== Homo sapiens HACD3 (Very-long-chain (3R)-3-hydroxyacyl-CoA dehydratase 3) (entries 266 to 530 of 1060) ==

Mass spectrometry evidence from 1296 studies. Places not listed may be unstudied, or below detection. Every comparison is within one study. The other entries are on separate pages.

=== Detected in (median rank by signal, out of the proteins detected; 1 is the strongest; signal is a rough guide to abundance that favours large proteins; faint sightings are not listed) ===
cardiac endothelial cells: rank 1400 of 8400 (1 study)
pancreatic cancer cells: rank 1200 of 6300 (3 studies, 570 to 1400)
liver sinusoidal endothelial cells: rank 1300 of 6800 (1 study)
urinary bladder: rank 1000 of 4600 (1 study)
HCC1937 cells: rank 970 of 4100 (1 study)
LNCaP cells: rank 1100 of 5000 (8 studies, middle half 640 to 1300)
HPAF-II cells: rank 1100 of 4900 (1 study)
Ewing sarcoma xenograft tumors (Homo sapiens with Mus musculus): rank 1100 of 5600 (1 study)
HLE-B3 cells: rank 1000 of 4600 (1 study)
HUVEC: rank 1200 of 6300 (6 studies, 510 to 2100)
embryonic stem cells: rank 1300 of 7100 (6 studies, 760 to 2500)
SW480 cells: rank 1300 of 6900 (7 studies, 1000 to 2300)
CD4+ CAR-T cells: rank 1100 of 5100 (1 study)
retina: rank 980 of 4100 (2 studies, 500 to 1500)
germinal vesicle oocytes: rank 1200 of 6000 (1 study)
trophectoderm-like cells: rank 1400 of 8600 (1 study)
valve interstitial cells: rank 1300 of 7600 (1 study)
BT12 cells: rank 750 of 2400 (1 study)
cervical squamous cell carcinoma cells: rank 1200 of 6300 (1 study)
143B cells: rank 1000 of 4500 (1 study)
ACH-3P cells: rank 790 of 2600 (1 study)
parietal cortex: rank 950 of 3700 (1 study)
pancreas: rank 1000 of 4400 (4 studies, 950 to 1400)
HD-MB03 cells: rank 1000 of 4300 (2 studies, 730 to 1300)
RCC4 cells: rank 1200 of 6300 (1 study)
organotypic epidermis: rank 1300 of 6700 (1 study)
intrahepatic cholangiocarcinoma cell lines: rank 810 of 2700 (1 study)
SK-MEL-147 cells: rank 1400 of 8000 (1 study)
Huh7 cells (Homo sapiens with Severe acute respiratory syndrome coronavirus 2): rank 1200 of 5900 (2 studies, 820 to 1600)
MIA PaCa-2 cells: rank 1200 of 5600 (10 studies, middle half 1100 to 1300)
Hs 578T cells: rank 1200 of 5800 (1 study)
temporal cortex: rank 1100 of 4800 (2 studies, 1000 to 1200)
acute myeloid leukemia cells: rank 1000 of 4300 (1 study)
AMO-1 cells: rank 1200 of 5300 (1 study)
jejunal enteroids: rank 1300 of 6700 (1 study)
BLM cells: rank 1400 of 7700 (1 study)
kidney cortex: rank 1100 of 4600 (2 studies, 980 to 1200)
PC-3 cells: rank 1200 of 5800 (10 studies, middle half 1000 to 1700)
LM3 cells: rank 1200 of 5300 (1 study)
fibroblasts: rank 1200 of 5700 (6 studies, 620 to 4500)
CD8+ CAR-T cells: rank 1300 of 6400 (1 study)
ARPE-19 cells: rank 1300 of 6600 (2 studies, 700 to 2000)
C3A cells: rank 960 of 3400 (1 study)
dermal fibroblasts: rank 1200 of 5700 (9 studies, middle half 1100 to 1500)
peripheral blood leukemia cells: rank 1200 of 5600 (3 studies, 1200 to 1400)
prostate tumor xenograft: rank 640 of 1500 (1 study)
Caco-2 cells (Homo sapiens with Severe acute respiratory syndrome coronavirus 2): rank 1200 of 5100 (4 studies, 800 to 1400)
exocrine pancreas parenchyma: rank 820 of 2500 (1 study)
neural stem cell spheroids: rank 850 of 2600 (1 study)
Ishikawa cells: rank 1200 of 5400 (2 studies, 610 to 1800)
limbal epithelial stem cells: rank 1100 of 4100 (1 study)
SU.86.86 cells: rank 1500 of 7900 (1 study)
lymph node: rank 750 of 2000 (1 study)
TT cells: rank 1500 of 8100 (1 study)
ChiPS4 cells: rank 1000 of 3900 (1 study)
exocrine pancreas: rank 1300 of 5800 (2 studies, 1100 to 1400)
skeletal muscle organoids: rank 510 of 920 (1 study)
amnion: rank 780 of 2100 (1 study)
colon organoids: rank 1300 of 5400 (2 studies, 710 to 1800)
SeAx cells: rank 1000 of 3500 (1 study)
blastocyst: rank 1300 of 5800 (1 study)
granulosa cells: rank 1100 of 4000 (4 studies, 420 to 1700)
OVCAR-8 cells: rank 1300 of 6000 (3 studies, 900 to 1400)
K562 cells: rank 1400 of 6100 (19 studies, middle half 930 to 1800)
placental villi: rank 980 of 3200 (1 study)
cortical plate: rank 880 of 2600 (1 study)
AML blasts: rank 1300 of 5800 (2 studies, 1200 to 1400)
astrocytes (Homo sapiens with Human immunodeficiency virus 1 with Severe acute respiratory syndrome coronavirus 2): rank 1300 of 5600 (1 study)
cultured adipocytes: rank 1300 of 6000 (1 study)
SK-HEP-1 cells: rank 1000 of 3600 (1 study)
MOLM-13 cells: rank 1200 of 4800 (4 studies, 940 to 2700)
oocytes: rank 760 of 1900 (1 study)
U251 cells: rank 1300 of 5400 (3 studies, 950 to 1300)
occipital cortex: rank 1100 of 3800 (1 study)
GP2d cells: rank 1400 of 6200 (1 study)
T24 cells: rank 1300 of 5700 (3 studies, 1300 to 1500)
KBM-7 cells: rank 1500 of 7500 (1 study)
ovary: rank 1100 of 3600 (2 studies, 1000 to 1100)
Kasumi-1 cells: rank 1300 of 5200 (2 studies, 920 to 1600)
olfactory bulb: rank 980 of 3000 (2 studies, 600 to 1300)
H1944 cells: rank 910 of 2700 (1 study)
H4 cells: rank 1300 of 5100 (1 study)
SF188 cells: rank 930 of 2800 (1 study)
cortical neurons: rank 820 of 2200 (1 study)
macrophages: rank 1100 of 3600 (2 studies, 710 to 1400)
astrocytes (Homo sapiens with Severe acute respiratory syndrome coronavirus 2): rank 1300 of 5600 (1 study)
anterior lens capsule: rank 1300 of 5500 (1 study)
appendix: rank 810 of 2000 (1 study)
HaCaT cells: rank 1300 of 5300 (6 studies, 420 to 3900)
HBLAK cells: rank 890 of 2400 (1 study)
OCI cells: rank 970 of 2900 (1 study)
olfactory neuroepithelial cells: rank 980 of 2900 (1 study)
intestine: rank 920 of 2600 (1 study)
N/TERT keratinocytes: rank 1200 of 4700 (1 study)
myospheres: rank 900 of 2500 (1 study)
intracellular in epithelial cells (Pseudomonas aeruginosa with Homo sapiens): rank 1200 of 4200 (1 study)
iPSC-derived neural cells: rank 1700 of 8300 (1 study)
SNU-387 cells: rank 1400 of 6300 (2 studies, 1100 to 1800)
embryo: rank 630 of 1200 (1 study)
astrocytes: rank 1200 of 4000 (3 studies, 1000 to 1200)
HSC-6 cells: rank 1000 of 3200 (1 study)
HT-1080 cells: rank 1300 of 5000 (5 studies, 590 to 1400)
midbrain organoids: rank 1200 of 4400 (2 studies, 670 to 1800)
meningioma: rank 740 of 1600 (2 studies, 660 to 820)
MCF10A cells: rank 1400 of 5600 (9 studies, middle half 1200 to 1700)
DAOY cells: rank 1400 of 5900 (2 studies, 1200 to 1700)
colorectal tumor: rank 1200 of 4000 (5 studies, 910 to 1900)
intestinal organoid monolayers (Homo sapiens with microbial community): rank 1500 of 6300 (1 study)
MDA-MB-435 cells: rank 840 of 2000 (1 study)
ovarian carcinoma: rank 1200 of 4400 (1 study)
A549 cells (Homo sapiens with Simian adenovirus Y25 with Severe acute respiratory syndrome coronavirus 2): rank 1500 of 6400 (1 study)
Jurkat cells: rank 1500 of 6300 (16 studies, middle half 1300 to 1900)
KURAMOCHI cells: rank 1300 of 5100 (1 study)
LS180 cells: rank 2000 of 11000 (1 study)
UPMM3 cells: rank 1100 of 3200 (1 study)
NCI-H1975 cells: rank 1400 of 5500 (2 studies)
iris: rank 990 of 2800 (1 study)
Tig120 fibroblasts: rank 1100 of 3500 (1 study)
DLD-1 cells: rank 1200 of 4200 (8 studies, middle half 1000 to 1400)
SCC-25 cells: rank 1100 of 3300 (1 study)
epiretinal membrane: rank 640 of 1200 (1 study)
pericytes (Homo sapiens with Human immunodeficiency virus 1 with Severe acute respiratory syndrome coronavirus 2): rank 1500 of 6500 (1 study)
UMRC-2 cells: rank 930 of 2400 (1 study)
thoracic aorta: rank 1600 of 6800 (1 study)
H460 cells: rank 1300 of 4800 (2 studies)
SK-OV-3 cells: rank 1300 of 4800 (3 studies, 1200 to 1900)
ovarian tumor: rank 1600 of 7300 (3 studies, 1300 to 1700)
liver spheroids: rank 1200 of 3600 (2 studies, 800 to 1500)
RKO cells: rank 1500 of 5900 (7 studies, 680 to 2800)
BT40 cells: rank 1300 of 4600 (1 study)
synovial fibroblasts: rank 1500 of 6000 (1 study)
aortic endothelial cells: rank 1500 of 6100 (2 studies, 1400 to 1600)
embryoid bodies: rank 1600 of 7200 (1 study)
olfactory mucosa: rank 1100 of 3300 (1 study)
SNU-423 cells: rank 1600 of 6600 (1 study)
DKFZ-BT40 cells: rank 1500 of 5600 (1 study)
MRC-5 cells: rank 1300 of 4700 (2 studies, 880 to 1800)
NCI-H292 cells: rank 1500 of 6000 (1 study)
colon: rank 1300 of 4300 (7 studies, 680 to 1700)
MelJuSo cells: rank 1400 of 5000 (2 studies, 1100 to 1700)
OCI-AML3 cells: rank 1300 of 4300 (3 studies, 1300 to 2800)
DKFZ-BT66 cells: rank 1500 of 5700 (1 study)
podocytes: rank 1000 of 2700 (2 studies, 680 to 1400)
H4 neuroglioma cells: rank 1200 of 3500 (1 study)
bone marrow mesenchymal stem cells: rank 1500 of 5500 (2 studies, 1100 to 1800)
cytotrophoblast progenitor cells: rank 1100 of 2900 (1 study)
nasal epithelium ALI culture: rank 1300 of 4300 (1 study)
brainstem organoids: rank 1100 of 3000 (1 study)
osteosarcoma cells: rank 1700 of 7100 (1 study)
lung tumor: rank 1400 of 4700 (5 studies, 910 to 1700)
pancreatic islets: rank 1400 of 4700 (3 studies, 710 to 1900)
foreskin fibroblasts: rank 1100 of 3000 (3 studies, 950 to 2200)
frontal cortex: rank 1300 of 3900 (4 studies, 990 to 2500)
ES-2 cells: rank 1400 of 4800 (1 study)
CD4+ T cells: rank 1800 of 7700 (3 studies, 580 to 3600)
white matter: rank 1100 of 3100 (4 studies, 500 to 2100)
cardiac fibroblasts: rank 1100 of 3200 (2 studies, 940 to 1300)
iPSC-derived myoblasts: rank 1500 of 5700 (1 study)
nasal epithelium ALI culture (Homo sapiens with Severe acute respiratory syndrome coronavirus 2): rank 1300 of 4300 (1 study)
2102Ep cells: rank 1100 of 3200 (1 study)
peripheral blood AML blasts: rank 1500 of 5500 (1 study)
hepatocyte-like cells: rank 1200 of 3300 (1 study)
glioblastoma cells: rank 1200 of 3400 (6 studies, 730 to 1700)
LNCaP-abl cells: rank 880 of 1900 (1 study)
RPMI-8226 cells: rank 1600 of 6200 (2 studies, 1000 to 2200)
HFF cells infected with parasites (Toxoplasma gondii with Homo sapiens): rank 1300 of 4000 (1 study)
monocyte-derived macrophages: rank 1500 of 5000 (8 studies, middle half 1300 to 2000)
sperm: rank 1400 of 5000 (5 studies, 640 to 1700)
H226 cells: rank 1200 of 3100 (1 study)
pericytes (Homo sapiens with Severe acute respiratory syndrome coronavirus 2): rank 1700 of 6500 (1 study)
mobilized peripheral blood CD34+ cells: rank 1900 of 8300 (1 study)
tumor pericytes: rank 1500 of 5600 (1 study)
AGS cells: rank 1500 of 5300 (3 studies, 1300 to 2400)
OVSAHO cells: rank 1500 of 5000 (1 study)
1321N1 cells: rank 2200 of 11000 (1 study)
Panc-1 cells: rank 1600 of 6200 (6 studies, 410 to 2200)
blood: rank 1200 of 3400 (1 study)
pancreatic duct-like organoids: rank 1500 of 5200 (2 studies, 520 to 2500)
KM12 cells: rank 1700 of 6700 (1 study)
bone marrow stromal stem cells: rank 1300 of 3700 (1 study)
NCI-H1650 cells: rank 1200 of 3300 (1 study)
osteoblasts: rank 1800 of 7100 (1 study)
hepatic progenitor cells: rank 1200 of 3400 (1 study)
LN-229 cells: rank 1100 of 2900 (1 study)
low-grade serous ovarian carcinoma cell lines: rank 1600 of 5500 (1 study)
SK-BR-3 cells: rank 1400 of 4400 (2 studies, 1300 to 1600)
trophoblast stem cells: rank 1500 of 5200 (2 studies, 1200 to 1800)
RT-112 cells: rank 1100 of 2600 (1 study)
cancer-associated fibroblasts: rank 1700 of 6700 (2 studies, 860 to 2600)
HPAC cells: rank 1700 of 6100 (1 study)
MO3.13 cells: rank 890 of 1700 (3 studies, 680 to 1200)
HFFF2 cells (Homo sapiens with Human betaherpesvirus 5): rank 1800 of 6800 (1 study)
GSC456 glioblastoma stem cells: rank 1800 of 7000 (1 study)
iPSC-derived neuronal cells: rank 1900 of 7600 (1 study)
MDA-MB-231-LM2 cells: rank 1600 of 5600 (1 study)
skin fibroblasts: rank 1400 of 4300 (8 studies, middle half 840 to 1700)
leukemic stem/progenitor cells: rank 1900 of 7800 (1 study)
iPSC-derived microglia: rank 1500 of 4800 (4 studies, 1100 to 2100)
SW1463 cells: rank 2000 of 8600 (1 study)
VM-Cub-1 cells: rank 1100 of 2400 (1 study)
endometrium: rank 1400 of 4000 (1 study)
stem cell-derived cardiomyocyte aggregates: rank 1400 of 4000 (1 study)
adipocytes: rank 1400 of 3700 (2 studies, 1300 to 1400)
CHLA-266 cells: rank 1200 of 2700 (1 study)
HCT116 cells: rank 1600 of 5400 (31 studies, middle half 1400 to 2200)
HepaRG cells: rank 1100 of 2300 (2 studies, 1000 to 1100)
colon mucosa: rank 1400 of 4200 (3 studies, 1400 to 1500)
head and neck squamous cell carcinoma tumor: rank 2100 of 9200 (1 study)
placenta: rank 1100 of 2500 (1 study)
HSMM-C3 cells: rank 1400 of 4100 (1 study)
AML cells: rank 1700 of 5800 (4 studies, 710 to 2900)
cerebellar cortex: rank 870 of 1500 (1 study)
NALM-6 cells: rank 2000 of 8100 (1 study)
skeletal muscle myotubes: rank 1300 of 3400 (2 studies, 790 to 1900)
UT-7 cells: rank 1700 of 5900 (1 study)
epidermis: rank 1100 of 2400 (2 studies, 870 to 1400)
NCH82 cells: rank 1200 of 2600 (1 study)
maternal-fetal contact region: rank 790 of 1200 (1 study)
HMC3 cells: rank 2000 of 8100 (2 studies, 1000 to 3100)
BPH1 cells: rank 910 of 1600 (1 study)
1BR3-hTERT cells: rank 2000 of 7400 (1 study)
aortic smooth muscle cells: rank 1700 of 5300 (1 study)
MCF7 and T47D cells: rank 2000 of 7400 (1 study)
thyroid: rank 1000 of 1900 (3 studies, 910 to 1300)
neuroblastoma cells: rank 1400 of 3800 (1 study)
pancreatic stellate cells: rank 1500 of 4200 (1 study)
A549-hACE2 cells: rank 1900 of 6700 (1 study)
HCCLM3 cells: rank 1800 of 5800 (1 study)
JHOC-5 cells: rank 1900 of 6900 (2 studies, 1700 to 2200)
THP-1 macrophages: rank 1600 of 4900 (7 studies, 1300 to 3300)
D283 Med cells: rank 2300 of 9600 (1 study)
femoral artery: rank 1400 of 3600 (1 study)
glioblastoma tumor: rank 1300 of 3100 (1 study)
liver microtissues: rank 850 of 1300 (1 study)
triple-negative breast cancer cells: rank 1100 of 2300 (1 study)
thymus: rank 1300 of 3100 (1 study)
brain microvascular endothelial cells: rank 1600 of 4900 (5 studies, 1300 to 1900)
A549-hACE2 cells (Homo sapiens with Severe acute respiratory syndrome coronavirus 2): rank 1900 of 6700 (1 study)
LN-18 cells: rank 1100 of 2300 (1 study)
peripheral blood leukocytes: rank 1500 of 4100 (1 study)
cardiac organoids: rank 1700 of 5200 (2 studies, 1700 to 1800)
sonicate fluid: rank 1200 of 2700 (1 study)
keratinocytes: rank 1500 of 4100 (6 studies, 1300 to 2400)
skeletal muscle: rank 1700 of 5100 (1 study)
MRC-5 cells (Homo sapiens with Simian adenovirus Y25 with Severe acute respiratory syndrome coronavirus 2): rank 1900 of 5900 (1 study)
Burkitt lymphoma tumor: rank 1700 of 4900 (1 study)
SK-N-SH cells: rank 1400 of 3300 (1 study)
Panc 10.05 cells: rank 1800 of 5500 (1 study)
lung alveoli: rank 1000 of 1700 (1 study)
retinal pigment epithelium: rank 2100 of 7100 (1 study)
visceral adipose tissue: rank 1200 of 2500 (1 study)
melanoma: rank 2100 of 7300 (3 studies, 2100 to 2400)
cholangiocytes: rank 2100 of 7500 (1 study)
MDA-MB-231 cells: rank 1700 of 4600 (34 studies, middle half 1300 to 2400)
Ramos cells: rank 1600 of 4500 (5 studies, 980 to 2800)
skin: rank 1600 of 4200 (6 studies, 1100 to 2700)
MDA-MB-468 cells: rank 1800 of 5600 (5 studies, 1200 to 2000)
RH36 cells: rank 1600 of 4300 (1 study)
AsPC-1 cells: rank 1800 of 5300 (2 studies, 1600 to 2100)
HMEC-1 cells: rank 1400 of 3300 (1 study)
SW480 and SW620 cells: rank 1500 of 3700 (1 study)
H1688 cells: rank 1200 of 2200 (1 study)
U937 cells: rank 1800 of 5400 (6 studies, 630 to 2800)
stem cell-derived islets: rank 1700 of 4700 (1 study)
AC16 cells (Homo sapiens with Severe acute respiratory syndrome coronavirus 2): rank 1700 of 4400 (1 study)